# Calmodulin (PBANKA_1459500), Plasmodium berghei

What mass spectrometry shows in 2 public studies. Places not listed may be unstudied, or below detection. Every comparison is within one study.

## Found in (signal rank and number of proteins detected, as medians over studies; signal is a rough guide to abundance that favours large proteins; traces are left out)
• schizonts [#320 of 1800 (1 study)]
• salivary gland (Anopheles gambiae with Plasmodium berghei) [#1000 of 3000 (1 study)]

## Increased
• Plasmodium berghei infection vs uninfected, in salivary glands of adult female Anopheles gambiae mosquitoes: quantified only in P. berghei infected (n=3)

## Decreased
• gexp15 knockout vs parental wild type, in saponin-treated schizonts purified from infected mice, Plasmodium berghei ANKA: 1.6-fold (n=4)